RHTO_03915 (ATP citrate synthase), Rhodotorula toruloides

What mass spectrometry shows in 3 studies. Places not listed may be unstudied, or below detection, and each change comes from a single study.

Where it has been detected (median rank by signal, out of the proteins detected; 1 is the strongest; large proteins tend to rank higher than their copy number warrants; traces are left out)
• cultured cells; no. 100 of 2800 (3 studies, 14 to 290)

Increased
• Rhodotorula toruloides cells grown on xylose in batch bioreactors; 120 h stationary phase vs 48 h exponential phase: 3.1× (n=3)
• Rhodotorula toruloides cells grown on xylose in batch bioreactors; 168 h late stationary phase vs 48 h exponential phase: 2.2× (n=3)